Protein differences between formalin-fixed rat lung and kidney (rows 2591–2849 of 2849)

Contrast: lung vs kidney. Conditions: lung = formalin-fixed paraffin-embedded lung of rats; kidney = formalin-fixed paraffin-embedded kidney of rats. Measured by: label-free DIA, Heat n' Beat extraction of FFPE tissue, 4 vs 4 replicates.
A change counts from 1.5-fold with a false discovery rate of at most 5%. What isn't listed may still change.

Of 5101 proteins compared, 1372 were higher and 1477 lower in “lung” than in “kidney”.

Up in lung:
- Gsk3b (Glycogen synthase kinase-3 beta)  1.6-fold, q=5e-05
- Flvcr2 (Choline/ethanolamine transporter FLVCR2)  1.6-fold, q=0.01
- Zranb2 (Zinc finger Ran-binding domain-containing protein 2)  1.6-fold, q=0.0005
- Mbnl2 (Muscleblind-like protein 2)  1.6-fold, q=3e-05
- Abhd12 (Lysophosphatidylserine lipase ABHD12)  1.6-fold, q=0.01
- Poldip3 (Polymerase delta-interacting protein 3)  1.6-fold, q=0.0002
- Smc1a (Structural maintenance of chromosomes protein 1A)  1.6-fold, q=5e-06
- Hmbs (Porphobilinogen deaminase)  1.6-fold, q=0.0006
- Clec14a (C-type lectin domain family 14 member A)  1.6-fold, q=0.005
- Parp4 (Poly [ADP-ribose] polymerase)  1.6-fold, q=0.009
- Ankrd13a (Ankyrin repeat domain 13a)  1.6-fold, q=9e-05
- Hspg2 (Basement membrane-specific heparan sulfate proteoglycan core protein)  1.6-fold, q=3e-07
- Pak2 (Serine/threonine-protein kinase PAK 2)  1.6-fold, q=2e-06
- Cbx3 (Chromobox 3)  1.6-fold, q=9e-06
- Ints14 (Integrator complex subunit 14)  1.6-fold, q=0.009
- Glrx (Glutaredoxin-1)  1.6-fold, q=0.007
- Rp2 (Protein XRP2)  1.6-fold, q=0.005
- Ppp2r5e (Serine/threonine-protein phosphatase 2A 56 kDa regulatory subunit)  1.6-fold, q=2e-05
- Sart1 (U4/U6.U5 tri-snRNP-associated protein 1)  1.6-fold, q=3e-05
- Carhsp1 (Calcium-regulated heat stable protein 1)  1.6-fold, q=3e-06
- Gmpr2 (GMP reductase)  1.6-fold, q=0.0003
- Pip4k2a (Phosphatidylinositol 5-phosphate 4-kinase type-2 alpha)  1.6-fold, q=0.0001
- Exosc1 (Exosome component 1)  1.6-fold, q=0.002
- Bzw2 (eIF5-mimic protein 1)  1.6-fold, q=0.001
- Rwdd1 (RWD domain-containing protein 1)  1.6-fold, q=0.001
- Atl3 (Atlastin GTPase 3)  1.6-fold, q=0.005
- Spast (Spastin)  1.6-fold, q=0.0004
- Casc3 (Protein CASC3)  1.6-fold, q=0.03
- Borcs5 (BLOC-1-related complex subunit 5)  1.6-fold, q=0.03
- Pdzd8 (PDZ domain-containing protein 8)  1.6-fold, q=0.02
- Chmp7 (Charged multivesicular body protein 7)  1.6-fold, q=0.008
- Lsm3 (U6 snRNA-associated Sm-like protein LSm3)  1.6-fold, q=0.0006
- F10 (Coagulation factor X)  1.6-fold, q=0.02
- Ywhah (14-3-3 protein eta)  1.6-fold, q=7e-07
- Nelfb (Negative elongation factor complex member B)  1.6-fold, q=0.0007
- Edc4 (Enhancer of mRNA-decapping protein 4)  1.6-fold, q=3e-06
- Anks1a (Ankyrin repeat and sterile alpha motif domain containing 1A)  1.6-fold, q=0.0006
- Kif13b (Kinesin family member 13B)  1.6-fold, q=3e-05
- Ckap4 (Cytoskeleton-associated protein 4)  1.6-fold, q=1e-05
- Dock5 (Dedicator of cytokinesis 5)  1.6-fold, q=0.009
- Setd7 (Histone-lysine N-methyltransferase SETD7)  1.6-fold, q=0.01
- Egfr (Receptor protein-tyrosine kinase)  1.5-fold, q=2e-05
- Nasp (Nuclear autoantigenic sperm protein)  1.5-fold, q=3e-05
- Rap1a (small monomeric GTPase)  1.5-fold, q=8e-05
- Dnm2 (Dynamin-2)  1.5-fold, q=2e-07
- Rmnd5a  1.5-fold, q=0.01
- Hook3 (Protein Hook homolog 3)  1.5-fold, q=1e-05
- Yy1 (Transcription factor YY2)  1.5-fold, q=0.03
- Calm1 (Calmodulin 1)  1.5-fold, q=0.003
- Tmed5 (LRRG00120)  1.5-fold, q=0.001
- Pbxip1 (Pre-B-cell leukemia transcription factor-interacting protein 1)  1.5-fold, q=0.005
- Ckap5 (Cytoskeleton-associated protein 5)  1.5-fold, q=3e-05
- Rnf114 (E3 ubiquitin-protein ligase RNF114)  1.5-fold, q=0.0007
- Phax (Phosphorylated adapter RNA export protein)  1.5-fold, q=0.003
- Fus (Fus RNA binding protein)  1.5-fold, q=5e-06
- Stat3 (Signal transducer and activator of transcription 3)  1.5-fold, q=2e-06
- Asf1a (Anti-silencing function 1A histone chaperone)  1.5-fold, q=0.0005
- Rbm5 (RNA-binding protein 5)  1.5-fold, q=0.006
- Hnrnpa1 (Heterogeneous nuclear ribonucleoprotein A1)  1.5-fold, q=1e-05
- Hacd3 (Very-long-chain (3R)-3-hydroxyacyl-CoA dehydratase)  1.5-fold, q=0.0007
- Pop1 (POP1 homolog, ribonuclease P/MRP subunit)  1.5-fold, q=0.001
- Plpp3 (Phospholipid phosphatase 3)  1.5-fold, q=0.001
- Cap1 (Adenylyl cyclase-associated protein 1)  1.5-fold, q=5e-07
- Gtf2f2 (General transcription factor IIF subunit 2)  1.5-fold, q=0.008
- Supt16h  1.5-fold, q=8e-05
- Lmnb2 (Lamin B2)  1.5-fold, q=1e-07
- Grk2 (Beta-adrenergic receptor kinase 1)  1.5-fold, q=0.007
- Anp32e (Acidic leucine-rich nuclear phosphoprotein 32 family member E)  1.5-fold, q=0.002
- Hcfc1 (Host cell factor 1)  1.5-fold, q=6e-06
- Taf5 (Transcription initiation factor TFIID subunit 5)  1.5-fold, q=0.002
- Armc9 (LisH domain-containing protein ARMC9)  1.5-fold, q=0.01
- Gnb1 (Guanine nucleotide-binding protein G(I)/G(S)/G(T) subunit beta-1)  1.5-fold, q=2e-07
- Ube2h (Ubiquitin-conjugating enzyme E2 H)  1.5-fold, q=0.0004
- Spryd7 (SPRY domain-containing protein 7)  1.5-fold, q=0.01
- Rtf1 (RNA polymerase-associated protein RTF1 homolog)  1.5-fold, q=0.0004
- Uvrag (UV radiation resistance associated)  1.5-fold, q=0.003
- Rhob (Rho-related GTP-binding protein RhoB)  1.5-fold, q=0.0006
- Olfml3 (Olfactomedin-like protein 3)  1.5-fold, q=0.0002
- Nudcd3 (NudC domain containing 3)  1.5-fold, q=0.0002
- Dnm3 (Dynamin-3)  1.5-fold, q=0.0001
- Lipa (Lysosomal acid lipase/cholesteryl ester hydrolase)  1.5-fold, q=0.02
- Cds2 (Phosphatidate cytidylyltransferase 2)  1.5-fold, q=0.006
- C1h11orf58 (Small acidic protein)  1.5-fold, q=0.02
- Hdgfl2 (Hepatoma-derived growth factor-related protein 2)  1.5-fold, q=1e-05
- Fyttd1 (UAP56-interacting factor)  1.5-fold, q=0.005
- Dpy30 (Protein dpy-30 homolog)  1.5-fold, q=0.0005
- Drap1 (Dr1-associated corepressor)  1.5-fold, q=0.0006
- Cstf1 (Cleavage stimulation factor subunit 1)  1.5-fold, q=0.03
- Septin8 (Septin)  1.5-fold, q=7e-06
- Slc27a1 (long-chain-fatty-acid--CoA ligase)  1.5-fold, q=0.0001
- Kpnb1 (Importin subunit beta-1)  1.5-fold, q=3e-07
- Twf2 (Twinfilin actin-binding protein 2)  1.5-fold, q=0.0003
- Tbc1d9b  1.5-fold, q=0.007
- Derpc (Decreased expression in renal and prostate cancer protein)  1.5-fold, q=0.0004
- Exosc7 (Ribosomal RNA-processing protein 42)  1.5-fold, q=0.004
- Mcm2 (DNA replication licensing factor MCM2)  1.5-fold, q=0.0003
- Pacs2 (Phosphofurin acidic cluster sorting protein 2)  1.5-fold, q=0.002
- Ptpn12 (Tyrosine-protein phosphatase non-receptor type 12)  1.5-fold, q=0.003
- Sar1a  1.5-fold, q=2e-06
- Prdx2 (Peroxiredoxin-2)  1.5-fold, q=6e-05
- Ralbp1 (RalA-binding protein 1)  1.5-fold, q=0.01
- Enoph1 (Enolase-phosphatase E1)  1.5-fold, q=0.0008
- Pdia4 (Protein disulfide-isomerase A4)  1.5-fold, q=2e-06
- Cstf2t (Cleavage stimulation factor subunit 2, tau variant)  1.5-fold, q=0.0008
- Ube2j1 (Ubiquitin-conjugating enzyme E2, J1)  1.5-fold, q=0.01
- Rbm12 (RNA-binding protein 12)  1.5-fold, q=0.0002

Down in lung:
- Rps3 (Small ribosomal subunit protein uS3)  1.7-fold, q=1e-07
- Ilvbl (2-hydroxyacyl-CoA lyase 2)  1.7-fold, q=0.001
- C2cd2l (C2CD2-like)  1.7-fold, q=0.003
- Epcam (Epithelial cell adhesion molecule)  1.7-fold, q=4e-05
- Thnsl1 (Threonine synthase-like 1)  1.6-fold, q=0.009
- Rpl9 (Large ribosomal subunit protein uL6)  1.6-fold, q=2e-07
- Trnt1  1.6-fold, q=2e-05
- Rpl38 (Large ribosomal subunit protein eL38)  1.6-fold, q=4e-08
- Wdr91 (WD repeat-containing protein 91)  1.6-fold, q=9e-05
- Pctp (Phosphatidylcholine transfer protein)  1.6-fold, q=8e-05
- Bola1 (BolA-like protein 1)  1.6-fold, q=2e-05
- Gpn1 (GPN-loop GTPase)  1.6-fold, q=0.002
- Pafah1b3 (Platelet-activating factor acetylhydrolase IB subunit alpha1)  1.6-fold, q=3e-05
- Snx3 (Sorting nexin-3)  1.6-fold, q=1e-05
- Ap1b1 (AP complex subunit beta)  1.6-fold, q=4e-07
- Prps2 (Ribose-phosphate pyrophosphokinase 2)  1.6-fold, q=7e-06
- Ppial4g (Peptidyl-prolyl cis-trans isomerase)  1.6-fold, q=0.001
- Rpl14  1.6-fold, q=1e-06
- Sdc2 (Syndecan-2)  1.6-fold, q=0.003
- Cyb5r2 (NADH-cytochrome b5 reductase 2)  1.6-fold, q=0.0008
- Rpl22l1  1.6-fold, q=0.0002
- Hdhd2 (Haloacid dehalogenase-like hydrolase domain-containing protein 2)  1.6-fold, q=0.0002
- Dhx30 (ATP-dependent RNA helicase DHX30)  1.6-fold, q=1e-05
- Acot9 (Acyl-CoA thioesterase 9)  1.6-fold, q=2e-06
- Farsb (Phenylalanine--tRNA ligase beta subunit)  1.6-fold, q=3e-06
- Get3 (ATPase Get3)  1.6-fold, q=4e-05
- Sorbs2 (Sorbin and SH3 domain containing 2)  1.6-fold, q=0.0002
- RMISv2 (Sequence of non-human internal spike peptides version 2)  1.6-fold, q=0.009
- Urod (Uroporphyrinogen decarboxylase)  1.6-fold, q=0.0001
- Ngly1 (Peptide-N(4)-(N-acetyl-beta-glucosaminyl)asparagine amidase)  1.6-fold, q=0.0002
- Myoz3  1.6-fold, q=3e-05
- Pdlim4 (PDZ and LIM domain 4)  1.6-fold, q=0.01
- Thoc5 (THO complex subunit 5 homolog)  1.6-fold, q=0.001
- Rpl8 (Large ribosomal subunit protein uL2)  1.6-fold, q=2e-06
- Nid2 (Nidogen-2)  1.6-fold, q=4e-07
- Rbm4b (RNA-binding protein 4B)  1.6-fold, q=0.0002
- Tom1 (Target of myb1 membrane trafficking protein)  1.6-fold, q=6e-06
- Crlf3 (Cytokine receptor-like factor 3)  1.6-fold, q=0.002
- Ccdc93 (Coiled-coil domain-containing protein 93)  1.6-fold, q=6e-06
- Hspa4 (Heat shock 70 kDa protein 4)  1.6-fold, q=6e-07
- Aasdhppt (L-aminoadipate-semialdehyde dehydrogenase-phosphopantetheinyl transferase)  1.6-fold, q=0.01
- Parg (poly(ADP-ribose) glycohydrolase)  1.6-fold, q=0.02
- Phyhipl (Phytanoyl-CoA hydroxylase-interacting protein-like)  1.6-fold, q=2e-05
- Snx5 (Sorting nexin-5)  1.6-fold, q=2e-06
- Gfus (GDP-L-fucose synthase)  1.6-fold, q=4e-06
- Dynll2 (Dynein light chain 2, cytoplasmic)  1.6-fold, q=0.0001
- Rpl23a (Large ribosomal subunit protein uL23)  1.6-fold, q=1e-06
- Mesd (LRP chaperone MESD)  1.6-fold, q=8e-05
- Slc16a1 (Monocarboxylate transporter 1)  1.6-fold, q=0.001
- Tcn2 (Transcobalamin-2)  1.6-fold, q=2e-05
- Rack1 (Small ribosomal subunit protein RACK1)  1.6-fold, q=6e-08
- Rpl6 (Large ribosomal subunit protein eL6)  1.6-fold, q=3e-07
- Ppp1r1b (Protein phosphatase 1 regulatory subunit 1B)  1.6-fold, q=0.02
- Nomo1 (Nodal modulator 1)  1.6-fold, q=1e-06
- Syap1 (Synapse-associated protein 1)  1.6-fold, q=5e-06
- Znrd2 (Zinc ribbon domain containing 2)  1.6-fold, q=4e-05
- Sacm1l (Phosphatidylinositol-3-phosphatase SAC1)  1.6-fold, q=2e-06
- Synrg (Synergin gamma)  1.6-fold, q=0.0001
- Eif2b1 (Translation initiation factor eIF2B subunit alpha)  1.6-fold, q=0.001
- Lancl1 (Glutathione S-transferase LANCL1)  1.6-fold, q=2e-05
- Drg2 (Developmentally-regulated GTP-binding protein 2)  1.6-fold, q=0.0006
- Rnpep (Aminopeptidase B)  1.6-fold, q=9e-07
- Faah (Fatty-acid amide hydrolase 1)  1.6-fold, q=0.001
- Rpl19 (Large ribosomal subunit protein eL19)  1.6-fold, q=1e-06
- Abhd16a (Phosphatidylserine lipase ABHD16A)  1.6-fold, q=0.0002
- Ube2k  1.6-fold, q=5e-06
- Fam98a (Protein FAM98A)  1.6-fold, q=0.0002
- Stau1 (Double-stranded RNA-binding protein Staufen homolog 1)  1.6-fold, q=5e-05
- Dnm1l (Dynamin-1-like protein)  1.6-fold, q=4e-06
- Mat2b (Methionine adenosyltransferase 2 subunit beta)  1.6-fold, q=3e-05
- Rps9  1.6-fold, q=1e-07
- Farsa (Phenylalanine--tRNA ligase alpha subunit)  1.6-fold, q=6e-07
- Stxbp2 (Syntaxin binding protein 2)  1.6-fold, q=2e-06
- Mff (Mitochondrial fission factor)  1.6-fold, q=0.0001
- Habp4 (Intracellular hyaluronan-binding protein 4)  1.6-fold, q=0.02
- Erp44  1.6-fold, q=2e-07
- Gak (Cyclin-G-associated kinase)  1.6-fold, q=0.0002
- Gmps (GMP synthase [glutamine-hydrolyzing])  1.6-fold, q=1e-06
- Rpl12 (Large ribosomal subunit protein uL11)  1.6-fold, q=7e-07
- Sh3tc1 (SH3 domain and tetratricopeptide repeats 1)  1.6-fold, q=0.0002
- Dnaja1 (DnaJ homolog subfamily A member 1)  1.6-fold, q=7e-07
- Dpyd (Dihydropyrimidine dehydrogenase [NADP(+)])  1.6-fold, q=7e-05
- Lamtor1 (Ragulator complex protein LAMTOR1)  1.6-fold, q=8e-05
- Arhgap18 (Rho GTPase-activating protein 18)  1.6-fold, q=0.0002
- Arhgef28 (Rho guanine nucleotide exchange factor 28)  1.6-fold, q=0.001
- Vps52 (Vacuolar protein sorting-associated protein 52 homolog)  1.6-fold, q=0.0002
- Man2b2 (Ab2-450)  1.6-fold, q=0.0001
- Rrm2b (ribonucleoside-diphosphate reductase)  1.6-fold, q=4e-05
- Snapin (SNARE-associated protein Snapin)  1.6-fold, q=0.0003
- Ube2d3 (Ubiquitin-conjugating enzyme E2 D3)  1.6-fold, q=4e-05
- Sra1 (Steroid receptor RNA activator 1)  1.6-fold, q=0.04
- Ptprd (protein-tyrosine-phosphatase)  1.5-fold, q=0.0007
- Uros (Uroporphyrinogen III synthase)  1.5-fold, q=0.003
- Rpl21 (Large ribosomal subunit protein eL21)  1.5-fold, q=2e-05
- Rpl30 (Large ribosomal subunit protein eL30)  1.5-fold, q=6e-05
- G6pc1 (Proteasome activator complex subunit 3)  1.5-fold, q=0.005
- Rpl27 (Large ribosomal subunit protein eL27)  1.5-fold, q=5e-05
- Casp6 (Caspase-6)  1.5-fold, q=0.01
- Pex5 (Peroxisomal targeting signal 1 receptor)  1.5-fold, q=0.005
- Atox1 (Copper transport protein ATOX1)  1.5-fold, q=2e-06
- Npepl1 (Aminopeptidase-like 1)  1.5-fold, q=7e-06
- Asmtl (Acetylserotonin O-methyltransferase-like)  1.5-fold, q=1e-05
- Naa11 (N-alpha-acetyltransferase 11)  1.5-fold, q=0.0002
- Rpl13a (Large ribosomal subunit protein uL13)  1.5-fold, q=3e-07
- Rpl26 (Large ribosomal subunit protein uL24)  1.5-fold, q=5e-06
- Stk39 (STE20/SPS1-related proline-alanine-rich protein kinase)  1.5-fold, q=0.007
- Acat2 (Acetyl-CoA acetyltransferase, cytosolic)  1.5-fold, q=4e-05
- Eprs1 (Bifunctional glutamate/proline--tRNA ligase)  1.5-fold, q=4e-07
- Galk1 (Galactokinase)  1.5-fold, q=9e-07
- Setd3 (Actin-histidine N-methyltransferase)  1.5-fold, q=0.03
- Serpinf1  1.5-fold, q=3e-06
- Pym1 (PYM homolog 1, exon junction complex associated factor)  1.5-fold, q=0.0002
- Snx17 (Sorting nexin-17)  1.5-fold, q=0.0005
- Scyl2 (SCY1-like protein 2)  1.5-fold, q=0.0006
- Rpl22 (Large ribosomal subunit protein eL22)  1.5-fold, q=3e-07
- Hsc70-ps1 (Heat shock cognate protein 70, pseudogene 1)  1.5-fold, q=1e-07
- Rps2 (Small ribosomal subunit protein uS5)  1.5-fold, q=1e-07
- Stx3 (Syntaxin-3)  1.5-fold, q=0.004
- Arpc5l (Actin-related protein 2/3 complex subunit 5-like protein)  1.5-fold, q=0.0007
- Fkbp8 (Peptidyl-prolyl cis-trans isomerase FKBP8)  1.5-fold, q=6e-05
- Eif3i (Eukaryotic translation initiation factor 3 subunit I)  1.5-fold, q=4e-07
- Gsta4 (Glutathione S-transferase alpha-4)  1.5-fold, q=2e-05
- ENSRNOG00000068086  1.5-fold, q=4e-06
- Rnase4 (Ribonuclease 4)  1.5-fold, q=0.01
- Pafah2 (Platelet-activating factor acetylhydrolase 2, cytoplasmic)  1.5-fold, q=1e-05
- Cnnm3 (Metal transporter)  1.5-fold, q=0.01
- Dtnb (Dystrobrevin beta)  1.5-fold, q=0.03
- Gde1 (Glycerophosphodiester phosphodiesterase 1)  1.5-fold, q=3e-05
- Mrc1 (Macrophage mannose receptor 1)  1.5-fold, q=0.02
- Rpl15 (Large ribosomal subunit protein eL15)  1.5-fold, q=3e-05
- Rpl4 (Large ribosomal subunit protein uL4)  1.5-fold, q=4e-06
- Snx6 (Sorting nexin)  1.5-fold, q=1e-05
- Rpl18 (Large ribosomal subunit protein eL18)  1.5-fold, q=6e-05
- Rps8 (Small ribosomal subunit protein eS8)  1.5-fold, q=2e-05
- Naxe (NAD(P)H-hydrate epimerase)  1.5-fold, q=2e-05
- Mvd (Diphosphomevalonate decarboxylase)  1.5-fold, q=0.001
- Rpl10 (Large ribosomal subunit protein uL16)  1.5-fold, q=5e-06
- Vwa1 (von Willebrand factor A domain-containing protein 1)  1.5-fold, q=0.01
- Mfn2 (Mitofusin-2)  1.5-fold, q=4e-05
- Prkcsh (Glucosidase 2 subunit beta)  1.5-fold, q=6e-07
- Plekha5 (Pleckstrin homology domain containing A5)  1.5-fold, q=5e-05
- Rbp1 (Retinol-binding protein 1)  1.5-fold, q=5e-07
- Galc (Galactocerebrosidase)  1.5-fold, q=0.02
- Gnl1 (Guanine nucleotide-binding protein-like 1)  1.5-fold, q=2e-05
- Taldo1 (Transaldolase)  1.5-fold, q=7e-07
- Cd81 (Tetraspanin)  1.5-fold, q=0.001
- Ganab (Glucosidase II alpha subunit)  1.5-fold, q=3e-06
- Rps6 (Small ribosomal subunit protein eS6)  1.5-fold, q=5e-06
- Rpl18a (Large ribosomal subunit protein eL20)  1.5-fold, q=8e-07
- Snx9 (Sorting nexin 9)  1.5-fold, q=4e-05
- Washc1 (WASH complex subunit 1)  1.5-fold, q=0.0003
- Tpp1 (Tripeptidyl-peptidase 1)  1.5-fold, q=8e-06
- Naca (Nascent polypeptide associated complex subunit alpha)  1.5-fold, q=1e-06